Title: Bos taurus TUBA1B (Tubulin alpha-1B chain)

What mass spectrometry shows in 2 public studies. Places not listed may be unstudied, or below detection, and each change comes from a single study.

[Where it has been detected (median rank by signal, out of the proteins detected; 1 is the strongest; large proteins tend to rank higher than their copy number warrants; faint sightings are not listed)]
corpus luteum  #9 of 1700 (1 study)
submandibular gland  #410 of 3100 (1 study)

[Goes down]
estrous cycle day 8-12 vs day 5-7 [corpus luteum of German Fleckvieh dairy cows]: 1.5× (n=8)